## actn2b, Actinin, alpha 2b in Danio rerio [Q2YDR5]

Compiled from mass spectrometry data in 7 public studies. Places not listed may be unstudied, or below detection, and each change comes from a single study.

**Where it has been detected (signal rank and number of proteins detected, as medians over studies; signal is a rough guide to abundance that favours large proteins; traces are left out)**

ventricle | #13 of 5000 (1 study)
atrium | #20 of 5300 (1 study)
heart | #20 of 1200 (1 study)
heart ventricle | #22 of 440 (1 study)
heart atrium | #43 of 830 (1 study)
larval trunk | #500 of 5700 (1 study)
liver | #390 of 700 (1 study)
larva | #2800 of 6000 (1 study)

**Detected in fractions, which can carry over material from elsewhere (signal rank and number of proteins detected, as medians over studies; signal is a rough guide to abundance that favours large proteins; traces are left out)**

heart ventricle, half-decellularized extracellular matrix | #13 of 370 (1 study)
heart ventricle, decellularized extracellular matrix | #20 of 360 (1 study)

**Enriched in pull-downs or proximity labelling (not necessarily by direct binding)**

half-decellularized vs native whole ventricles [ventricles of adult zebrafish hearts]: 1.6× (n=3)